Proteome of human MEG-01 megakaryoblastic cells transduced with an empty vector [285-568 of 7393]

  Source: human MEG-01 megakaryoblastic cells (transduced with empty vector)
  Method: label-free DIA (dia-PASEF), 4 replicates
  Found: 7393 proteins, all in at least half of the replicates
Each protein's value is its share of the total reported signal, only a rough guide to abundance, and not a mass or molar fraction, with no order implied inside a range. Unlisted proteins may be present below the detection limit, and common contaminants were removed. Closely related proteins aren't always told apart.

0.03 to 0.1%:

  ACO2
  ACOT7
  ACP1
  ACTR2
  ACTR3
  AHCYL1
  AIFM1
  AK4
  ALYREF
  ANP32A
  ANXA2
  ANXA5
  APEX1
  API5
  APRT
  ARF4
  ARPC2
  ATIC
  ATP5ME
  ATP5PB
  ATP5PF
  BCLAF1
  BID
  BLMH
  BLVRB
  BSG
  CA2
  CAD
  CAPZB
  CBR1
  CCDC71
  CCT5
  CCT6A
  CCT6B
  CCT7
  CDC42
  CDKN2A
  CELF2
  CLNS1A
  CLTCL1/CLTC
  CNDP2
  COX5A
  COX5B
  COX7A2
  CRYZ
  CSE1L
  CSK
  CSTB
  CTH
  CTNNBL1
  CYCS
  CYRIB
  DARS1
  DCAF16
  DDOST
  DDX1
  DDX39A
  DDX39B
  DDX3X/DDX3Y
  DDX6
  DHX15
  DIAPH1
  DKC1
  DR1
  ECH1
  EIF2S3
  EIF3A
  EIF3B
  EIF3C
  EIF4A1
  EIF4A3
  EIF5
  EIF5A
  EIF5B
  EIF6
  ELAVL1
  ERH
  ERP29
  ESD
  ETFA
  ETFB
  EWSR1
  EXOSC10
  FAH
  FARSA
  FERMT3
  FKBP1A
  FKBP4
  FLNA
  FUBP1
  FUS
  GANAB
  GARS1
  GART
  GET3
  GLO1
  GLOD4
  GMPS
  GNAI2
  GOLGA3
  GOT2
  GPX1
  GRPEL1
  GSR
  GSTO1
  H2AC20/H2AC18
  H3-7
  HADHA
  HADHB
  HDGF
  HMGB2
  HNRNPA0
  HNRNPDL
  HNRNPH3
  HNRNPUL1
  HP1BP3
  HSD17B10
  HSPH1
  HUWE1
  IARS1
  ILF2
  IMPDH2
  IPO5
  KARS1
  LGALS1
  LMNB1
  LONP1
  LRPPRC
  LSM5
  LTA4H
  MACROH2A1
  MAGOH/MAGOHB
  MAPRE1
  MARS1
  MAT2A
  MAT2B
  MCM2
  MCM4
  MCM5
  MCM7
  MGST1
  MRPL12
  MRPS2
  MTHFD1
  MYH9
  MYL12A
  NACA
  NAP1L1
  NARS1
  NASP
  NDUFAF2
  NONO
  NOP2
  NPM3
  NUDC
  NUDCD1
  NUDT21
  NUP93
  OAT
  OTUB1
  PABPN1
  PAFAH1B3
  PAICS
  PDCD4
  PDCD5
  PDHA1
  PDHB
  PDIA6
  PDLIM1
  PFDN2
  PNP
  PPA1
  PPA2
  PPP2CB/PPP2CA
  PPP2R1A
  PRKCSH
  PRKDC
  PRMT1
  PRPF19
  PSAP
  PSAT1
  PSMA1
  PSMA4
  PSMA5
  PSMA6
  PSMA7
  PSMB2
  PSMB6
  PSMB7
  PSMC2
  PSMC3
  PSMD11
  PSMD6
  PSME3
  PTGES3
  PUF60
  RAB10
  RAB11A/RAB11B
  RAB33B
  RAB7A
  RAC1
  RAC2
  RANBP1
  RANBP6
  RCC2
  RNH1
  RPL29
  RPL35A
  RPL38
  RPL39/RPL39P5
  RPN1
  RPS17
  RPS24
  RPS27/RPS27L
  RSL1D1
  RSU1
  RUVBL2
  S100A11
  S100A4
  SARNP
  SARS1
  SCP2
  SEC22B
  SEPTIN2
  SERPINB6
  SF3B1
  SF3B2
  SF3B3
  SFXN1
  SLC1A5
  SLC3A2
  SLIRP
  SND1
  SNRNP70
  SNU13
  SOD2
  SORD
  SRI
  SRP14
  SRSF2
  SRSF7
  SRSF9
  SSBP1
  SSRP1
  ST13
  STOML2
  STXBP3
  SUB1
  SUCLG1
  SUGT1
  SURF4
  TFRC
  TIMM13
  TIMM50
  TMED10
  TMEM109
  TOMM5
  TPM3
  TPM4
  TRAP1
  TTLL12
  TXNDC12
  TXNDC17
  TXNL1
  U2AF1
  U2AF2
  UBA1
  UBA2
  UBE2D3/UBE2D2
  UBE2I
  UBE2L3
  UBE2M
  UBE2N
  UBE2V1/UBE2V2
  UQCRC1
  UQCRFS1
  VAPA
  VASP
  VAT1
  VRK1
  WARS1
  WDR1
  YARS1
  YWHAB